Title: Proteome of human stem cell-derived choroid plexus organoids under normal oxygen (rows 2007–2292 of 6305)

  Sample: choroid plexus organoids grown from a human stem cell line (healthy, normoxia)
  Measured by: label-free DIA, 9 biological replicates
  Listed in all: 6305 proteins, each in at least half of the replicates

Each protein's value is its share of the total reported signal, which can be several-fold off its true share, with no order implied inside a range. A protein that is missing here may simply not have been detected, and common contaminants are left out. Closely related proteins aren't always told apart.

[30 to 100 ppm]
ACOX3 (Peroxisomal acyl-coenzyme A oxidase 3); ACSL1 (Long-chain-fatty-acid--CoA ligase 1); ACTN2 (Alpha-actinin-2); ADA (Adenosine deaminase); ADAM9 (Disintegrin and metalloproteinase domain-containing protein 9); AFG3L2 (Mitochondrial inner membrane m-AAA protease component AFG3L2); AGFG1 (Arf-GAP domain and FG repeat-containing protein 1); AGO1 (Protein argonaute-1); AHCYL2 (Adenosylhomocysteinase 3); ALCAM (CD166 antigen); ANK3 (Ankyrin-3); APAF1 (Apoptotic protease-activating factor 1); APIP (Methylthioribulose-1-phosphate dehydratase); ARFGAP3 (ADP-ribosylation factor GTPase-activating protein 3); ARL8B (ADP-ribosylation factor-like protein 8B); ATG7 (Ubiquitin-like modifier-activating enzyme ATG7); ATP1B3 (Sodium/potassium-transporting ATPase subunit beta-3); ATP2B3 (Plasma membrane calcium-transporting ATPase 3); ATP5F1D (ATP synthase F(1) complex subunit delta, mitochondrial); ATP6V0A1 (V-type proton ATPase 116 kDa subunit a 1); ATXN10 (Ataxin-10); B2M (Beta-2-microglobulin); BAX (Apoptosis regulator BAX); BCAR1 (Breast cancer anti-estrogen resistance protein 1); BOP1 (Ribosome biogenesis protein BOP1); C1QC (Complement C1q subcomponent subunit C); C1R (Complement C1r subcomponent); CASP1 (Caspase-1).
CAVIN1 (Caveolae-associated protein 1); CBX1 (Chromobox protein homolog 1); CD44 (CD44 antigen); CD46 (Membrane cofactor protein); CDH11 (Cadherin-11); CDHR5 (Cadherin-related family member 5); CDK5RAP3 (CDK5 regulatory subunit-associated protein 3); CELF1 (CUGBP Elav-like family member 1); CES1 (Liver carboxylesterase 1); CFAP52 (Cilia- and flagella-associated protein 52); CFB (Complement factor B); CHLSN (Protein cholesin); CHMP1A (Charged multivesicular body protein 1a); CIAO1 (Probable cytosolic iron-sulfur protein assembly protein CIAO1); CIAPIN1 (Anamorsin); CLIC6 (Chloride intracellular channel protein 6); CLPP (ATP-dependent Clp protease proteolytic subunit, mitochondrial); CMTM6 (CKLF-like MARVEL transmembrane domain-containing protein 6); CNPY3 (Protein canopy homolog 3); COL2A1 (Collagen alpha-1(II) chain); COMMD9 (COMM domain-containing protein 9); COPZ2 (Coatomer subunit zeta-2); CP (Ceruloplasmin); CPE (Carboxypeptidase E); CPSF2 (Cleavage and polyadenylation specificity factor subunit 2); CPXM1 (Probable carboxypeptidase X1); CRB2 (Protein crumbs homolog 2); CROT (Peroxisomal carnitine O-octanoyltransferase).
CSNK1A1 (Casein kinase I isoform alpha); CUL3 (Cullin-3); CYC1 (Cytochrome c1, heme protein, mitochondrial); DDI2 (Protein DDI1 homolog 2); DDX19A/DDX19B (ATP-dependent RNA helicase DDX19A); DDX21 (Nucleolar RNA helicase 2); DDX42 (ATP-dependent RNA helicase DDX42); DENND4A (C-myc promoter-binding protein); DGKI/DGKZ (Diacylglycerol kinase iota); DHRS7 (Dehydrogenase/reductase SDR family member 7); DNAJB4 (DnaJ homolog subfamily B member 4); DNAJC9 (DnaJ homolog subfamily C member 9); DNASE1 (Deoxyribonuclease-1); DNMT1 (DNA (cytosine-5)-methyltransferase 1); DPF2 (Zinc finger protein ubi-d4); DPYD (Dihydropyrimidine dehydrogenase [NADP(+)]); DRAP1 (Dr1-associated corepressor); DUSP3 (Dual specificity protein phosphatase 3); DYNLRB1 (Dynein light chain roadblock-type 1); ECM1 (Extracellular matrix protein 1); EFEMP1 (EGF-containing fibulin-like extracellular matrix protein 1); EFEMP2 (EGF-containing fibulin-like extracellular matrix protein 2); EFHD2 (EF-hand domain-containing protein D2); EIF2A (Eukaryotic translation initiation factor 2A); EIF2AK2 (Interferon-induced, double-stranded RNA-activated protein kinase); EIF3L (Eukaryotic translation initiation factor 3 subunit L); ELAC2 (Zinc phosphodiesterase ELAC protein 2); EMILIN2 (EMILIN-2).
ENTPD5 (Nucleoside diphosphate phosphatase ENTPD5); ENY2 (Transcription and mRNA export factor ENY2); EPB41L2 (Band 4.1-like protein 2); EPHA3 (Ephrin type-A receptor 3); EPN1 (Epsin-1); FABP3 (Fatty acid-binding protein, heart); FBP1 (Fructose-1,6-bisphosphatase 1); FKBPL (FK506-binding protein-like); FN3KRP (Ketosamine-3-kinase); FREM1 (FRAS1-related extracellular matrix protein 1); FUT11 (GDP-fucose protein O-fucosyltransferase 4); GADD45GIP1 (Large ribosomal subunit protein mL64); GALC (Galactocerebrosidase); GDA (Guanine deaminase); GK (Glycerol kinase); GLG1 (Golgi apparatus protein 1); GOLM1 (Golgi membrane protein 1); GORASP2 (Golgi reassembly-stacking protein 2); GPC6 (Glypican-6); GPS1 (COP9 signalosome complex subunit 1); GPX8 (Probable glutathione peroxidase 8); GSTZ1 (Maleylacetoacetate isomerase); HACL1 (2-hydroxyacyl-CoA lyase 1); HARS2 (Histidine--tRNA ligase, mitochondrial); HDHD5 (Haloacid dehalogenase-like hydrolase domain-containing 5); HEXIM2 (Protein HEXIM2); HIF1AN (Hypoxia-inducible factor 1-alpha inhibitor); HNMT (Histamine N-methyltransferase).
HS1BP3 (HCLS1-binding protein 3); HSD17B11 (Estradiol 17-beta-dehydrogenase 11); HSPA4L (Heat shock 70 kDa protein 4L); IFITM1/IFITM3/IFITM2 (Interferon-induced transmembrane protein 1); IFT27 (Intraflagellar transport protein 27 homolog); ILVBL (2-hydroxyacyl-CoA lyase 2); IMPA1 (Inositol monophosphatase 1); KDM1A (Lysine-specific histone demethylase 1A); KPNA3 (Importin subunit alpha-4); LACTB (Serine beta-lactamase-like protein LACTB, mitochondrial); LAMA4 (Laminin subunit alpha-4); LANCL2 (LanC-like protein 2); LGALS2 (Galectin-2); LLGL2 (LLGL scribble cell polarity complex component 2); LRBA (Lipopolysaccharide-responsive and beige-like anchor protein); LSM8 (U6 snRNA-associated Sm-like protein LSm8); LSS (Lanosterol synthase); MAGED2 (Melanoma-associated antigen D2); MAOA (Amine oxidase [flavin-containing] A); MAP7D1 (MAP7 domain-containing protein 1); MBNL2/MBNL1 (Muscleblind-like protein 2); MCM5 (DNA replication licensing factor MCM5); MEAK7 (MTOR-associated protein MEAK7); MFAP1 (Microfibrillar-associated protein 1); MGAM2 (Probable maltase-glucoamylase 2); Mgu (Uroporphyrinogen-III synthase); MICAL3 ([F-actin]-monooxygenase MICAL3); MMP14 (Matrix metalloproteinase-14).
MRPL1 (Large ribosomal subunit protein uL1m); MRPL11 (Large ribosomal subunit protein uL11m); MRPL12 (Large ribosomal subunit protein bL12m); MRPL13 (Large ribosomal subunit protein uL13m); MRPL22 (Large ribosomal subunit protein uL22m); MRPL43 (Large ribosomal subunit protein mL43); MRPL47 (Large ribosomal subunit protein uL29m); MRPS30 (Large ribosomal subunit protein mL65); MST1 (Hepatocyte growth factor-like protein); MTDH (Protein LYRIC); MUC16 (Mucin-16); MYO1E (Unconventional myosin-Ie); MYO1F/MYO1E (Unconventional myosin-If); NAA10 (N-alpha-acetyltransferase 10); NCK2 (Cytoplasmic protein NCK2); NCKAP1 (Nck-associated protein 1); NCOR1 (Nuclear receptor corepressor 1); NDRG2 (Protein NDRG2); NDUFV1 (NADH dehydrogenase [ubiquinone] flavoprotein 1, mitochondrial); NECTIN1 (Nectin-1); NIPBL (Nipped-B-like protein); NME3 (Nucleoside diphosphate kinase 3); NOMO1/NOMO2 (BOS complex subunit NOMO1); NPC2 (NPC intracellular cholesterol transporter 2); NPM3 (Nucleoplasmin-3); NRBP1 (Nuclear receptor-binding protein); NT5DC3 (5'-nucleotidase domain-containing protein 3); NUP214 (Nuclear pore complex protein Nup214).
NUP88 (Nuclear pore complex protein Nup88); OGFR (Opioid growth factor receptor); P3H2 (Prolyl 3-hydroxylase 2); PABPC4L/PABPC4 (Polyadenylate-binding protein 4-like); PACSIN3 (Protein kinase C and casein kinase substrate in neurons protein 3); PAF1 (RNA polymerase II-associated factor 1 homolog); PAK1 (Serine/threonine-protein kinase PAK 1); PARD6B (Partitioning defective 6 homolog beta); PCYOX1L (Prenylcysteine oxidase 1-like); PCYT1A (Choline-phosphate cytidylyltransferase A); PDHX (Pyruvate dehydrogenase protein X component, mitochondrial); PFDN1 (Prefoldin subunit 1); PFDN5 (Prefoldin subunit 5); PGGHG (Protein-glucosylgalactosylhydroxylysine glucosidase); PHACTR4 (Phosphatase and actin regulator 4); PIGR (Polymeric immunoglobulin receptor); PITPNA (Phosphatidylinositol transfer protein alpha isoform); PLCG1 (1-phosphatidylinositol 4,5-bisphosphate phosphodiesterase gamma-1); PLRG1 (Pleiotropic regulator 1); POF1B (Protein POF1B); POGLUT2 (Protein O-glucosyltransferase 2); POLDIP2 (Polymerase delta-interacting protein 2); POP1 (Ribonucleases P/MRP protein subunit POP1); PPIE (Peptidyl-prolyl cis-trans isomerase E); PPIL4 (Peptidyl-prolyl cis-trans isomerase-like 4); PPP1R12C (Protein phosphatase 1 regulatory subunit 12C); PPP1R14B (Protein phosphatase 1 regulatory subunit 14B); PPP4C (Serine/threonine-protein phosphatase 4 catalytic subunit).
PPWD1 (Peptidylprolyl isomerase domain and WD repeat-containing protein 1); PRKAA1 (5'-AMP-activated protein kinase catalytic subunit alpha-1); PRMT3 (Protein arginine N-methyltransferase 3); PROS1 (Vitamin K-dependent protein S); PRSS8 (Prostasin); PSME3 (Proteasome activator complex subunit 3); PTPRS (Receptor-type tyrosine-protein phosphatase S); PUS1 (Pseudouridylate synthase 1 homolog); PYM1 (Partner of Y14 and mago); RAB1B (Ras-related protein Rab-1B); RAB3B (Ras-related protein Rab-3B); RAB3D (Ras-related protein Rab-3D); RAB8B (Ras-related protein Rab-8B); RABEPK (Rab9 effector protein with kelch motifs); RABL6 (Rab-like protein 6); RAE1 (mRNA export factor RAE1); RALA/RALB (Ras-related protein Ral-A); RAP1GDS1 (Rap1 GTPase-GDP dissociation stimulator 1); RBM22 (Pre-mRNA-splicing factor RBM22); RBM26 (RNA-binding protein 26); RBM6 (RNA-binding protein 6); RIF1 (Telomere-associated protein RIF1); RMDN1 (Regulator of microtubule dynamics protein 1); RNASET2 (Ribonuclease T2); ROCK2 (Rho-associated protein kinase 2); RPIA (Ribose-5-phosphate isomerase); RPN2 (Dolichyl-diphosphooligosaccharide--protein glycosyltransferase subunit 2); S100A14 (Protein S100-A14).
S100A4 (Protein S100-A4); SAP30BP (SAP30-binding protein); SAR1A (Small COPII coat GTPase SAR1A); SCRN2 (Secernin-2); SEC61B (Protein transport protein Sec61 subunit beta); SEH1L (Nucleoporin SEH1); SELENOH (Selenoprotein H); SELENOM (Selenoprotein M); SEPTIN6 (Septin-6); SETD7 (Histone-lysine N-methyltransferase SETD7); SETMAR (Histone-lysine N-methyltransferase SETMAR); SF3A2 (Splicing factor 3A subunit 2); SH3BGRL2 (SH3 domain-binding glutamic acid-rich-like protein 2); SH3D19 (SH3 domain-containing protein 19); SMAD3/SMAD2 (Mothers against decapentaplegic homolog 3); SMAP1 (Stromal membrane-associated protein 1); SMARCE1 (SWI/SNF-related matrix-associated actin-dependent regulator of chromatin subfamily E member 1); SMPDL3A (Cyclic GMP-AMP phosphodiesterase SMPDL3A); SON (Protein SON); SPATS2L (SPATS2-like protein); SPNS1 (Protein spinster homolog 1); SPTB/SPTBN1 (Spectrin beta chain, erythrocytic); SQOR (Sulfide:quinone oxidoreductase, mitochondrial); SSR1 (Translocon-associated protein subunit alpha); STAT1 (Signal transducer and activator of transcription 1-alpha/beta); STAT3 (Signal transducer and activator of transcription 3); STAU1 (Double-stranded RNA-binding protein Staufen homolog 1); SUGT1 (Protein SGT1 homolog).
SULT1A3/SULT1A4 (Sulfotransferase 1A3); SULT1E1 (Sulfotransferase 1E1); SURF4 (Surfeit locus protein 4); TACO1 (Translational activator of cytochrome c oxidase 1); TARS2 (Threonine--tRNA ligase, mitochondrial); TBCB (Tubulin-folding cofactor B); TIA1 (Cytotoxic granule associated RNA binding protein TIA1); TIAL1 (Nucleolysin TIAR); TINAGL1 (Tubulointerstitial nephritis antigen-like); TKFC (Triokinase/FMN cyclase); TLN2 (Talin-2); TOMM34 (Mitochondrial import receptor subunit TOM34); TPD52 (Tumor protein D52); TPPP3 (Tubulin polymerization-promoting protein family member 3); TSPAN6 (Tetraspanin-6); TSPAN8 (Tetraspanin-8); TTYH3 (Protein tweety homolog 3); TUBG1 (Tubulin gamma-1 chain); TUT4 (Terminal uridylyltransferase 4); TWF1 (Twinfilin-1); UACA (Uveal autoantigen with coiled-coil domains and ankyrin repeats); UBLCP1 (Ubiquitin-like domain-containing CTD phosphatase 1); UBQLN1 (Ubiquilin-1); UFC1 (Ubiquitin-fold modifier-conjugating enzyme 1); UQCRC2 (Cytochrome b-c1 complex subunit 2, mitochondrial); WASH3P/WASH2P (Putative WAS protein family homolog 3); WBP11 (WW domain-binding protein 11); WDR36 (WD repeat-containing protein 36).
WTAP (Pre-mRNA-splicing regulator WTAP); YAP1 (Transcriptional coactivator YAP1); YLPM1 (YLP motif-containing protein 1); ZC3H18 (Zinc finger CCCH domain-containing protein 18); ZCCHC8 (Zinc finger CCHC domain-containing protein 8); ZNF207 (BUB3-interacting and GLEBS motif-containing protein ZNF207).